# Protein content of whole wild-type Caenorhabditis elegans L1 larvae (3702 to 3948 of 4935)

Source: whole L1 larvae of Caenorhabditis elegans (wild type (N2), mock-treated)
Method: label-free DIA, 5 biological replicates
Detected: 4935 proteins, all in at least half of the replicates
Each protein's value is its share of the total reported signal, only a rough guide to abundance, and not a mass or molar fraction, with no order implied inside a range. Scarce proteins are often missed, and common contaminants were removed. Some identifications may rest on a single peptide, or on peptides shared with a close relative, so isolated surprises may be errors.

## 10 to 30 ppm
gene	description
abf-6	ABF-6
acox-1.3/acox-1.4	Acyl-coenzyme A oxidase acox-1.3
acs-16	Fatty Acid CoA Synthetase family
ada-2	ADA (Histone acetyltransferase complex) subunit
add-1	Adducin-related protein 1
athp-1	AT Hook plus PHD finger transcription factor
avr-15	Ig-like domain-containing protein
B0207.6	GPN-loop GTPase 2
best-19	Bestrophin homolog
C01A2.2	Uncharacterized protein
C01F1.6	Ankyrin repeat domain-containing protein
C03H5.6	BTB domain-containing protein
C04G6.4	Protein TIC
C05E11.3	Lysosomal-associated transmembrane protein
C06A5.3	PWWP domain-containing protein
C06G3.6	ZZ-type domain-containing protein
C07H6.4	U2 snRNP-associated SURP motif-containing protein
C11H1.8	Uncharacterized protein
C14B1.3	F-box domain-containing protein
C15B12.1	Putative sarcosine oxidase
C15C6.4	Ribonuclease P protein subunit p29
C18D11.1	Uncharacterized protein
C25G6.3	AMP-dependent synthetase/ligase domain-containing protein
C27H6.9	Mitochondrial genome maintenance exonuclease 1
C45G3.3	BPL/LPL catalytic domain-containing protein
C46E1.3	IRG-type G domain-containing protein
C47E12.13	DUF1874 domain-containing protein
C49F5.7	Acyl carrier protein
C49H3.6	Cortactin-binding protein-2 N-terminal domain-containing protein
C50F4.6	Cold-shock protein
C53A5.13	Fibronectin type-III domain-containing protein
capg-2	CAP-G condensin subunit
cdf-1	Cation diffusion facilitator family protein 1
cebp-2	CCAAT/enhancer-binding protein homolog 2
cec-7	C.Elegans Chromodomain protein
ced-5	CED-5
chil-24	CHItinase-Like
clec-146	C-type LECtin
clec-178	C-type LECtin
clec-5	C-type LECtin
cox-16	Cytochrome c oxidase assembly protein COX16 homolog, mitochondrial
cpna-4	CoPiNe domain protein, Atypical
crp-1	Cdc-42 Related Protein
cup-5	Polycystin cation channel PKD1/PKD2 domain-containing protein
cwf-19L2	CWF19-like protein 2 homolog
cyp-33c8	CYtochrome P450 family
cyp-34a8	CYtochrome P450 family
D1014.4	t-SNARE coiled-coil homology domain-containing protein
D1054.3	SGS domain-containing protein
D2021.4	Acyl-CoA thioesterase-like C-terminal domain-containing protein
D2023.3	C2 domain-containing protein
daf-19	RFX-like transcription factor daf-19
dapk-1	Death-associated protein kinase dapk-1
dars-2	Aspartyl(D) Amino-acyl tRNA Synthetase
dhhc-3	Palmitoyltransferase
dhhc-4	Palmitoyltransferase
dpf-1	Dipeptidyl peptidase family member 1
E01B7.2	Uncharacterized protein
eaf-1	ELL Associated Factor homolog
enpp-1	Ectonucleotide pyrophosphatase/phosphodiesterase C27A7.1
ensh-1	Fibrinogen C-terminal domain-containing protein
F13E6.2	Adenylate kinase isoenzyme 5
F13E9.1	PX domain-containing protein
F14D7.12	ACB domain-containing protein
F17C11.12	Major facilitator superfamily (MFS) profile domain-containing protein
F23D12.3	SCP domain-containing protein
F26F4.9	Glutaredoxin domain-containing protein
F28C10.3	Protein kinase domain-containing protein
F31C3.2	PAP-associated domain-containing protein
F33G12.2	WD repeat domain-containing protein 83
F33G12.6	PPM-type phosphatase domain-containing protein
F34D10.4	C2H2-type domain-containing protein
F35E12.10	CUB-like domain-containing protein
F35H10.2	SnoaL-like domain-containing protein
F38B2.2	Uncharacterized protein
F39B2.8	G-protein coupled receptors family 3 profile domain-containing protein
F39C12.1	GATOR2 complex protein MIO zinc-ribbon like domain-containing protein
F41C3.8	MARVEL domain-containing protein
F44A2.3	Lipid-binding serum glycoprotein C-terminal domain-containing protein
F46C8.3	US6
F48E8.4	MRH domain-containing protein
F52H2.1	JmjC domain-containing protein
F53A10.2	Rap-GAP domain-containing protein
F53C11.1	CUB_2 domain-containing protein
F54D10.3	MADF domain-containing protein
F55G11.8	CUB-like domain-containing protein
F56A8.5	F-box domain-containing protein
F59E11.5	T20D4.11-like domain-containing protein
F59F3.6	Potassium channel tetramerisation-type BTB domain-containing protein
fat-3	Delta(6)-fatty-acid desaturase fat-3
fbxa-136	F-box A protein
fbxa-31	F-box A protein
fbxa-4	F-box A protein
fbxa-65	F-box A protein
fhod-1	Formactin
fkh-9	Forkhead transcription factor fkh-9
flp-21	FMRFamide-like neuropeptide 21
flp-33	FMRF-Like Peptide
frm-3	FERM domain (Protein4.1-ezrin-radixin-moesin) family
gbh-2	Gamma Butyrobetaine Hydroxylase
gcc-1	Grip (GRIP) and Coiled-Coil domain containing protein related
glb-19	GLoBin related
H12D21.9	Uncharacterized protein
haf-2	HAlF transporter (PGP related)
haf-8	HAlF transporter (PGP related)
hda-5	Histone deacetylase
hpo-11	Protein kinase domain-containing protein
igeg-1	IG (Immunoglobulin), EGF and transmmembrane domain
inx-11	Innexin-11
ipla-3	Intracelllar PhosphoLipase A family
K01A2.4	Transmembrane protein
K03H6.2	Fungal lipase-type domain-containing protein
K04C2.3	Nucleoporin
K07C11.3	NTR domain-containing protein
K07E3.1	Bromo domain-containing protein
K09E4.3	Arginine-hydroxylase NDUFAF5, mitochondrial
K12B6.9	Activin_recp domain-containing protein
K12H6.6	TLC domain-containing protein
klp-4	Kinesin-like protein
lact-5	Beta-LACTamase domain containing
M01E5.3	RNase NYN domain-containing protein
M03C11.3	PH domain-containing protein
maa-1	Membrane Associated Acyl-CoA binding protein
magu-4	MAGUK family
mcrs-1	MCRS1 (Microtubule-binding MiCRoSpherule Protein 1) homolog
mdt-20	Mediator of RNA polymerase II transcription subunit 20
mdt-26	TFIIS N-terminal domain-containing protein
mdt-31	Mediator of RNA polymerase II transcription subunit 31
mrp-3	Uncharacterized protein
nab-1	Neurabin-1
ndg-4	Transmembrane protein NDG-4
nfi-1	Nuclear factor I family protein
nhr-17	Nuclear Hormone Receptor family
nhr-46	Nuclear Hormone Receptor family
nhr-84	Nuclear Hormone Receptor family
nlg-1	Neuroligin-1
orc-5	ORC (Origin Recognition Complex) subunit
papl-1	Purple acid phosphatase
par-3	Partitioning defective protein 3
pde-1	Probable 3',5'-cyclic phosphodiesterase pde-1
pfs-2	pre-mRNA 3' end processing protein pfs-2
pgp-4	P-GlycoProtein related
pgp-8	P-GlycoProtein related
phat-6	PHAryngeal gland Toxin-related
phf-14	PHd Finger family
pqn-63	Prion-like-(Q/N-rich)-domain-bearing protein
pqn-80	Prion-like-(Q/N-rich)-domain-bearing protein
pri-2	DNA primase large subunit
ptc-1	Protein patched homolog 1
ptr-8	PaTched Related family
pxd-1	PleXin Domain containing
R07B7.9	Lipase_GDSL domain-containing protein
R07E5.7	Uncharacterized protein
R08E3.3	CCDC22 N-terminal domain-containing protein
R09F10.5	Neuronal small secreted protein
R13A1.5	DUF148 domain-containing protein
rab-21	RAB family
rars-2	Arginyl(R) Amino-acyl tRNA Synthetase
rbx-2	Yeast RBX (Ring finger protein) homolog
rgs-2	Regulator of G protein Signaling
rgs-7	Regulator of G-protein signaling rgs-7
rskn-1	Putative ribosomal protein S6 kinase alpha-1
sbp-1	Sterol regulatory element binding protein sbp-1
sdc-1	Zinc finger protein sdc-1
sem-4	Spalt-like protein sem-4
sftd-3	Vesicle transport protein
shl-1	SHaL family of potassium channels
skr-2	Skp1-related protein
slc-17.4	SLC (SoLute Carrier) homolog
smn-1	SMN (Human Survival Motor Neuron gene) homolog
sms-1	Phosphatidylcholine:ceramide cholinephosphotransferase 1
snb-2	SyNaptoBrevin related
snr-3	Probable small nuclear ribonucleoprotein Sm D1
sop-3	Mediator of RNA polymerase II transcription subunit 1.1
spp-18	SaPosin-like Protein family
suco-1	SUn (SUN) domain Containing Ossification factor homolog
T04C9.1	Rho GTPase-activating protein 26
T05A12.3	Protein SPT2 homolog
T06A1.5	Glycosyltransferase family 92 protein
T07A9.15	Cytochrome c oxidase assembly protein COX14
T11G6.5	DBH-like monooxygenase protein 1
T12A2.1	Uncharacterized protein
T12B3.4	MOB kinase activator-like 3
T12G3.2	Protein kinase domain-containing protein
T19B10.8	GPI inositol-deacylase
T20F5.7	RING-type domain-containing protein
T22E5.1	Accessory protein 7b
taf-13	TAF (TBP-associated transcription factor) family
tag-307	ApaG domain-containing protein
tag-53	Putative protein tag-53
tbc-16	TBC (Tre-2/Bub2/Cdc16) domain family
tbc-9	TBC (Tre-2/Bub2/Cdc16) domain family
tdpo-1	Probable tyrosyl-DNA phosphodiesterase
TFIIE-beta	Transcription initiation factor IIE subunit beta
toc-1	Similar to Transporter Of divalent Cations
trak-1	TRAK1 and TRAK2 related
tre-2	Trehalase
trpp-1	TRansport Protein Particle
trpp-9	TRansport Protein Particle
twk-8	TWiK family of potassium channels
ugt-39	UDP-GlucuronosylTransferase
unc-10	Rab-3-interacting molecule unc-10
unc-122	Olfactomedin-like domain-containing protein
unc-76	UNC-76
vab-3	Paired box protein 6 homolog
W02B12.11	N-acetyllactosamine synthase
W02D7.5	aralkylamine N-acetyltransferase
W03F8.6	Secreted protein
W04A4.5	INTegrator complex Subunit homolog
W04E12.7	Nucleoside-diphosphate kinase
W10D9.3	MKRN2 opposite strand protein-like C-terminal domain-containing protein
Y102A11A.6	Endoplasmic reticulum-Golgi intermediate compartment protein 1
Y105E8A.8	WD_REPEATS_REGION domain-containing protein
Y105E8B.6	BZIP domain-containing protein
Y108G3AL.2	Pre-mRNA-splicing factor 38
Y116A8C.10	Rab-like protein 3
Y18D10A.16	Cytochrome c oxidase assembly factor 5
Y26E6A.3	Methyltransferase-like 26
Y37D8A.21	RRM domain-containing protein
Y37D8A.3	Abnormal cell migration protein 18-like fibronectin type I domain-containing protein
Y38C1AA.9	EGF-like domain-containing protein
Y39G8B.2	NADP-dependent oxidoreductase domain-containing protein
Y40B10A.9	Phospholipase B1, membrane-associated
Y41G9A.5	Prion-like-(Q/N-rich)-domain-bearing protein
Y45G12B.2	Zinc finger protein-like 1 homolog
Y48A6C.4	Pre-rRNA-processing protein Ipi1 N-terminal domain-containing protein
Y48E1B.8	Nucleotide-diphospho-sugar transferase domain-containing protein
Y4C6B.7	Activin_recp domain-containing protein
Y51F10.11	Uncharacterized protein
Y51F10.3	EGF-like domain-containing protein
Y53G8AR.7	Major facilitator superfamily (MFS) profile domain-containing protein
Y54G11A.1	PKD_channel domain-containing protein
Y54G2A.41	BMERB domain-containing protein
Y55B1AL.1	ASD2 domain-containing protein
Y56A3A.22	DUF1279 domain-containing protein
Y57G11C.31	Nucleotide-diphospho-sugar transferase domain-containing protein
Y67H2A.7	Peptidase M3A/M3B catalytic domain-containing protein
Y71H2B.5	Aminotran_5 domain-containing protein
Y73F8A.26	Leprecan-like alpha-helical domain-containing protein
Y73F8A.5	Uncharacterized protein
Y92H12BM.1	WW domain-containing protein
ZC13.1	RING-type domain-containing protein
zhit-1	Zinc finger, HIT-type
ZK1055.6	DUF4139 domain-containing protein
ZK1127.13	Phage tail protein
ZK1248.19	Beta-catenin-interacting ICAT domain-containing protein
ZK370.6	Uncharacterized protein ZK370.6